# Phosphosite changes after Greatwall depletion in Xenopus laevis oocytes at germinal vesicle breakdown (rows 1–137 of 549)

Greatwall kinase inhibits PP2A-B55 through its substrates ARPP19 and ENSA, so losing it leaves this phosphatase overactive against CDK1 substrates. Frog oocytes were injected with TRIM21 mRNA and an anti-Greatwall antibody to degrade the kinase, or with a control anti-GST antibody. They were then induced to mature with progesterone and harvested at germinal vesicle breakdown. Phosphopeptides were enriched and compared without labels.

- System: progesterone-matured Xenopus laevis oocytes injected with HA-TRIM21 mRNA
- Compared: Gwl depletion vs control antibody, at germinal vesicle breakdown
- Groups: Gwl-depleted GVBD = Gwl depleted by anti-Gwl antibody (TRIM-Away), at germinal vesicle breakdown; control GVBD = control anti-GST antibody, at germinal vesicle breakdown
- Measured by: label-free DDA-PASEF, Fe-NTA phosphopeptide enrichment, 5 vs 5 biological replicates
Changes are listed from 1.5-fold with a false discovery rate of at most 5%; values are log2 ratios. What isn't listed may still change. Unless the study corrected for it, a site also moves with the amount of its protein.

Of 9886 phosphorylation sites tested, 91 were higher and 458 lower in “Gwl-depleted GVBD” than in “control GVBD”.

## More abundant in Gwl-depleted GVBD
- maf1.L S74 – Repressor of RNA polymerase III transcription MAF1 [A0A8J1KV88]  +4.9, 5/5 agree, q=0.003
- pof1b.L S340 – Protein POF1B isoform X1 [A0A8J1LI08]  +4.6, 4/4 agree, q=0.001
- rif1.S S1449 – replication Timing regulatory factor 1 S homeolog isoform X1 [A0A1L8EP28]  +4.3, 5/5 agree, q=0.002
- XELAEV_18016180mg S806 – Heat shock protein 105 kDa [A0A974DJD1]  +4.3, 2/2 agree, q=0.03
- rif1.S S1448 – replication Timing regulatory factor 1 S homeolog isoform X1 [A0A1L8EP28]  +4.1, 5/5 agree, q=0.002
- XELAEV_18021930mg Y1146 – Nuclear pore complex protein Nup160 [A0A974HN51]  +3.9, 4/4 agree, q=0.01
- cdr2.S S312 – Cerebellar degeneration-related protein 2 [A0A1L8EQK7]  +3.9, 5/5 agree, q=0.02
- eef2.1.L S38 – Elongation factor 2 [Q7ZXP8]  +3.9, 4/4 agree, q=0.04
- XELAEV_18011849mg S709 – Connector enhancer of kinase suppressor of ras 2 [A0A974DLM8]  +3.9, 5/5 agree, q=0.02
- papola.L S542 – Poly(A) polymerase [A0A8J0TH80]  +3.5, 5/5 agree, q=0.005
- XELAEV_18036067mg T229 – AKT1 substrate 1 [A0A974CGS5]  +3.4, 5/5 agree, q=0.02
- LOC108698339 S798 – Uncharacterized protein LOC108698339 [A0A8J0TAF8]  +3.3, 5/5 agree, q=0.02
- SCC2-2 S312 – Nipped-B protein [Q1XG43]  +3.3, 5/5 agree, q=0.005
- rab11fip5.L S1182 – Rab11 family-interacting protein 5 [A0A1L8HSQ9]  +3.0, 5/5 agree, q=0.01
- papola.L T541 – Poly(A) polymerase [A0A8J0TH80]  +3.0, 5/5 agree, q=0.03
- g3bp1.L S141 – Ras GTPase-activating protein-binding protein 1 [A0A974DBC8]  +3.0, 3/3 agree, q=0.03
- XELAEV_18011849mg S867 – Connector enhancer of kinase suppressor of ras 2 [A0A974DLM8]  +2.9, 5/5 agree, q=0.009
- haus6.L S886 – HAUS augmin like complex subunit 6 L homeolog [A0JPI0]  +2.9, 2/2 agree, q=0.04
- rprd2.L S385 – Regulation of nuclear pre-mRNA domain-containing protein 2 [A0A1L8FBU2]  +2.9, 5/5 agree, q=0.03
- XELAEV_18047425mg T357 – Splicing factor 3B subunit 1 domain-containing protein [A0A974BVA4]  +2.9, 5/5 agree, q=0.02
- vcp.L S794 – Transitional endoplasmic reticulum ATPase [A0A8J1LA55]  +2.8, 5/5 agree, q=0.01
- rtn4.S S737 – Reticulon [A0A974CS84]  +2.8, 5/5 agree, q=0.01
- LOC108698868 S230 – Protein PRRC2B-like isoform X2 [A0A8J1LI77]  +2.7, 4/4 agree, q=0.02
- sycp2l.L T587 – Synaptonemal complex protein 2-like isoform X2 [A0A8J0VKU6]  +2.7, 5/5 agree, q=0.02
- mre11 S646 – Double-strand break repair protein MRE11 [Q9W6K1]  +2.7, 5/5 agree, q=0.006
- syap1.S S45 – Syap1-prov protein [Q7ZYD8]  +2.7, 5/5 agree, q=0.03
- LOC108713024 T182 and/or T187 – Proline-rich Transmembrane protein 4 [A0A1L8GTL0]  +2.7, 5/5 agree, q=0.02
- nup35.S S63 – Nucleoporin NUP53 [A0A1L8EPF0]  +2.7, 5/5 agree, q=0.01
- nup35.S S59 – Nucleoporin NUP53 [A0A1L8EPF0]  +2.6, 5/5 agree, q=0.01
- XELAEV_18018359mg S976 – Treslin N-terminal domain-containing protein [A0A974DE32]  +2.6, 5/5 agree, q=0.02
- nup35.S S66 – Nucleoporin NUP53 [A0A1L8EPF0]  +2.6, 5/5 agree, q=0.02
- glrx5.S S55 – Glutaredoxin-related protein 5, mitochondrial [A0A1L8F0C6]  +2.5, 5/5 agree, q=0.04
- LOC108698339 S857 – Uncharacterized protein LOC108698339 [A0A8J0TAF8]  +2.5, 5/5 agree, q=0.03
- XELAEV_18025533mg T956 – Ubinuclein-2 [A0A974HLX9]  +2.5, 5/5 agree, q=0.02
- eml4.L S192 – Echinoderm microtubule-associated protein-like 4 isoform X5 [A0A8J0V683]  +2.5, 5/5 agree, q=0.03

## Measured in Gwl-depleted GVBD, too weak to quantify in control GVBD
- rps6.S S244 – 40S ribosomal protein S6 [A0A974DTQ5]  5/5 replicates
- XELAEV_18036067mg Y98 – AKT1 substrate 1 [A0A974CGS5]  4/5 replicates
- XELAEV_18028934mg S1201 – Son of sevenless homolog 1 [A0A974HH31]  5/5 replicates
- XELAEV_18022705mg S57 – C3H1-type domain-containing protein [A0A974D5E7]  5/5 replicates
- sos1.L S1201 – Son of sevenless homolog 1 [A0A1L8G7X8]  5/5 replicates
- cnksr1.L S463 – Connector enhancer of kinase suppressor of ras 1 isoform X3 [A0A8J1M9Y8]  5/5 replicates
- XELAEV_18038396mg S998 – TSC complex subunit 1 [A0A974H6W4]  5/5 replicates
- rptor.L S709 – Regulatory-associated protein of mTOR isoform X1 [A0A8J0TUI1]  4/5 replicates
- rptor.L T712 – Regulatory-associated protein of mTOR isoform X1 [A0A8J0TUI1]  5/5 replicates
- gtse1.S S96 – G2 and S-phase expressed 1 S homeolog isoform X1 [A0A8J0UUP6]  5/5 replicates
- fbf1.L S210 – Fas-binding factor 1 C-terminal domain-containing protein [A0A974BYU1]  4/5 replicates
- Q67ER0 S33 – Zinc finger protein 183  4/5 replicates
- rps6.S T241 – 40S ribosomal protein S6 [A0A974DTQ5]  4/5 replicates
- kif14l.L S1102 – Kinesin-like protein KIF14 isoform X3 [A0A8J1LHA2]  4/5 replicates
- wfs1.L S40 – MGC130985 protein [Q32NP9]  5/5 replicates
- lars1.L S722 – leucine--tRNA ligase [Q6AX83]  4/5 replicates
- XELAEV_18015757mg S97 – Regulator of cell cycle RGCC [A0A974DJS4]  5/5 replicates
- LOC100037226 S45 – Signal recognition particle 14 kDa protein [A2VDD5]  4/5 replicates
- evi5l.L S76 – EVI5-like protein isoform X1 [A0A1L8H2U3]  5/5 replicates
- ube2o.S T824 – (E3-independent) E2 ubiquitin-conjugating enzyme UBE2O [A0A1L8EMX4]  4/5 replicates
- herc1.L T2684 – Probable E3 ubiquitin-protein ligase HERC1 isoform X4 [A0A8J1MNG8]  4/5 replicates
- crybg1.L S553 – Beta/gamma crystallin domain-containing protein 1 isoform X1 [A0A8J0V827]  4/5 replicates
- wfs1.L S35 – MGC130985 protein [Q32NP9]  4/5 replicates
- fbf1.L T218 – Fas-binding factor 1 C-terminal domain-containing protein [A0A974BYU1]  4/5 replicates
- carmil1.S S1214 – PCNA-interacting partner [A0A8J1L2D4]  4/5 replicates
- XELAEV_18038396mg S1005 – TSC complex subunit 1 [A0A974H6W4]  5/5 replicates
- LOC108718825 S117 – Probable assembly chaperone of rpl4 [A0A8J0VNK4]  4/5 replicates
- naca.L T946 – Nascent polypeptide-associated complex subunit alpha, muscle-specific form isoform X1 [A0A8J1MAT4]  4/5 replicates
- ap3d1.S S829 – AP-3 complex subunit delta-1 [A0A1L8HNG4]  5/5 replicates
- wfs1.L S37 – MGC130985 protein [Q32NP9]  5/5 replicates
- rps6.S S246 – 40S ribosomal protein S6 [A0A974DTQ5]  5/5 replicates

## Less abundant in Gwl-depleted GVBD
- mcm5-a S550 – DNA replication licensing factor mcm5-A [P55862]  -6.0, 5/5 agree, q=0.0003
- ythdf2.S S4 – YTH domain-containing family protein [Q6NTK2]  -5.7, 5/5 agree, q=0.0002
- gatad2a.S S342 – Uncharacterized protein LOC100158394 isoform X1 [A0A8J0U284]  -5.5, 5/5 agree, q=0.0002
- baz1a.L S1322 – Bromodomain adjacent to zinc finger domain protein 1A isoform X1 [A0A1L8FAQ0]  -5.3, 5/5 agree, q=0.0003
- pof1b.L S133 – Protein POF1B isoform X1 [A0A8J1LI08]  -5.3, 5/5 agree, q=0.0003
- Tpr T2104 – Nucleoprotein TPR [A0A345D1N6]  -5.2, 5/5 agree, q=0.001
- XELAEV_18039458mg T355 – non-specific serine/threonine protein kinase [A0A974H7X0]  -5.2, 2/2 agree, q=0.008
- eif3h.L T7 – Eukaryotic translation initiation factor 3 subunit H [A0A1L8FZW4]  -5.1, 3/3 agree, q=0.001
- LOC108700560 S228 – Vasodilator-stimulated phosphoprotein isoform X1 [A0A8J1LNH7]  -5.1, 2/2 agree, q=0.01
- pdlim1.L S90 – PDZ and LIM domain 1 L homeolog isoform X3 [A0A8J1L5Z4]  -5.0, 3/3 agree, q=0.005
- nup35.L S250 – Nucleoporin NUP53 [Q90XA9]  -4.9, 4/4 agree, q=0.0006
- ythdf2.S S5 – YTH domain-containing family protein [Q6NTK2]  -4.9, 5/5 agree, q=0.02
- map2k6.L S26 – mitogen-activated protein kinase kinase [Q6PF61]  -4.9, 2/2 agree, q=0.008
- XELAEV_18008445mg T103 – Spindle and kinetochore-associated protein 1 [A0A974I631]  -4.8, 5/5 agree, q=0.0005
- dync1li1.S S467 – Dynein light intermediate chain [Q9DDL0]  -4.8, 5/5 agree, q=0.001
- siva1.S S5 – Uncharacterized protein LOC100049128 isoform X3 [A0A8J1LKB6]  -4.7, 5/5 agree, q=0.002
- krt8.1.L S503 – Keratin, type II cytoskeletal 8 [A0A974DRN8]  -4.7, 5/5 agree, q=0.001
- XELAEV_18021771mg T608 – Eukaryotic translation initiation factor 4 gamma 2 [A0A974HML4]  -4.7, 5/5 agree, q=0.002
- araf.L S56 – non-specific serine/threonine protein kinase [A0A974C5I3]  -4.7, 2/2 agree, q=0.007
- afdn.S S1851 – Afadin isoform X4 [A0A8J1KUH2]  -4.6, 5/5 agree, q=0.0006
- gigyf2.L S30 – GRB10-interacting GYF protein 2-like isoform X6 [A0A8J1KRJ7]  -4.6, 5/5 agree, q=0.0005
- LOC108711102 S2405 – Ankyrin repeat domain-containing protein 17 isoform X3 [A0A8J0UPS7]  -4.6, 2/2 agree, q=0.05
- stk31.S S245 – Protein kinase domain-containing protein [A0A974HDL3]  -4.6, 5/5 agree, q=0.003
- rps6ka1.L S369 – Ribosomal protein S6 kinase [Q6GR32]  -4.6, 5/5 agree, q=0.0005
- XB5733004.L S48 – LOC733268 protein [Q0IH65]  -4.6, 4/4 agree, q=0.003
- eif4b.S T218 – Eukaryotic translation initiation factor 4B [A0A8J0ULY7]  -4.5, 5/5 agree, q=0.003
- ovch1.L S198 – Ovochymase 1 L homeolog precursor [Q91674]  -4.5, 2/2 agree, q=0.007
- tsc2.L S1084 – Rap-GAP domain-containing protein [A0A974C0J8]  -4.5, 4/4 agree, q=0.002
- rbis.S S80 – Ribosomal biogenesis factor [A0A1L8FTD7]  -4.5, 3/3 agree, q=0.02
- tsc22d1.S S378 – TSC22 domain family protein 1 [A0A1L8H9D9]  -4.5, 5/5 agree, q=0.0004
- nup107.S S5 – Nuclear pore complex protein [A2RV69]  -4.5, 5/5 agree, q=0.001
- XELAEV_18043576mg T4 – YTH domain-containing family protein [A0A974H2I5]  -4.5, 5/5 agree, q=0.0008
- XELAEV_18046393mg S27 – mitogen-activated protein kinase kinase [A0A974BTP6]  -4.5, 5/5 agree, q=0.003
- XB5733004.L S41 – LOC733268 protein [Q0IH65]  -4.5, 5/5 agree, q=0.001
- XELAEV_18035107mg S486 – protein-serine/threonine phosphatase [A0A974CG65]  -4.5, 4/4 agree, q=0.01

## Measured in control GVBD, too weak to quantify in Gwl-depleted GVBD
- XELAEV_18030757mg S465 – Serine/threonine-protein kinase greatwall [A0A974HF09]  5/5 replicates
- map2k1 T23 – Dual specificity mitogen-activated protein kinase kinase 1 [Q05116]  5/5 replicates
- XELAEV_18030757mg T729 – Serine/threonine-protein kinase greatwall [A0A974HF09]  5/5 replicates
- eif4g1.L S137 – Eukaryotic translation initiation factor 4 gamma 1 isoform X3 [A0A8J0VC00]  4/5 replicates
- XELAEV_18019079mg T245 – Ribonuclease [A0A974DEY3]  5/5 replicates
- A0A1X9RKF2 S1311 – Mediator of DNA damage checkpoint protein 1  4/5 replicates
- melk S407 – Maternal embryonic leucine zipper kinase [Q91821]  5/5 replicates
- XELAEV_18030757mg T725 – Serine/threonine-protein kinase greatwall [A0A974HF09]  5/5 replicates
- XELAEV_18039174mg S49 – Negative elongation factor E [A0A974C7F7]  5/5 replicates
- XELAEV_18006614mg S298 – GATA-type domain-containing protein [A0A974E1G0]  5/5 replicates
- agap1.L S942 – Arf-GAP with GTPase, ANK repeat and PH domain-containing protein 1 isoform X2 [A0A8J1LPP4]  5/5 replicates
- agap1.L T941 – Arf-GAP with GTPase, ANK repeat and PH domain-containing protein 1 isoform X2 [A0A8J1LPP4]  5/5 replicates
- A0A1X9RKF2 T1308 – Mediator of DNA damage checkpoint protein 1  4/5 replicates
- larp4.L T484 – LOC100037046 protein [A1L3M5]  5/5 replicates
- nelfa.S T277 – Negative elongation factor A [A0A1L8HKQ3]  4/5 replicates
- XELAEV_18020832mg T93 – Electron transfer flavoprotein subunit alpha [A0A974HQU3]  4/5 replicates
- cap2.L S301 – Adenylyl cyclase-associated protein [Q6JV11]  5/5 replicates
- nup153.S T1567 – Nuclear pore complex protein Nup153-like [A0A1L8FSD4]  5/5 replicates
- rbbp4-a T144 – Histone-binding protein RBBP4-A [O93377]  5/5 replicates
- XELAEV_18026541mg S197 – Cilia- and flagella-associated protein 36 [A0A974CVS9]  5/5 replicates
- prpf3.S S117 – U4/U6 small nuclear ribonucleoprotein Prp3 [A0A8J1LLJ6]  5/5 replicates
- nosip S133 – Nitric oxide synthase-interacting protein [Q6NUH3]  4/5 replicates
- XELAEV_18012547mg S70 – Importin subunit alpha [A0A974HYC9]  4/5 replicates
- mcm5-a S549 – DNA replication licensing factor mcm5-A [P55862]  5/5 replicates
- XELAEV_18036235mg S178 – BRCT domain-containing protein [A0A974CJ81]  5/5 replicates
- sall4.S T339 – Spalt-like transcription factor 4 S homeolog [Q9PVN7]  4/5 replicates
- XELAEV_18026974mg S95 – FERM domain-containing protein [A0A974CWR7]  5/5 replicates
- nup153.S T436 – Nuclear pore complex protein Nup153-like [A0A1L8FSD4]  4/5 replicates
- kpna4.L S60 – Importin subunit alpha [A0A974CVR9]  4/5 replicates
- akap9.S S2269 – A-kinase anchor protein 9 isoform X7 [A0A8J0VJJ7]  5/5 replicates
- nup35.S S263 – Nucleoporin NUP53 [A0A1L8EPF0]  5/5 replicates
- cdk12.L T494 – Cyclin-dependent kinase 12 [A0A974H2J7]  5/5 replicates
- Q8JHF9 S327 – Uncharacterized protein LOC735156 isoform X3 [A0A8J1LGF1]  4/5 replicates
- pcm-1 T1327 – Pcm-1 protein [B7ZSB2]  5/5 replicates
- btbd8.L S1183 – BTB domain containing 8 L homeolog [Q3SYN0]  5/5 replicates
- gtse1.S S736 – G2 and S-phase expressed 1 S homeolog isoform X1 [A0A8J0UUP6]  5/5 replicates

Three of Greatwall's own phosphosites are detected only in control oocytes, which confirms depletion, and the MEK1 T23 site is likewise seen only in controls. Lost sites include ones on translation factors (eIF4B, eIF4G), nuclear pore proteins (TPR, NUP53) and the RAF-RSK signalling axis. Some sites in mTOR signalling, including on raptor and ribosomal protein S6, appear only after depletion.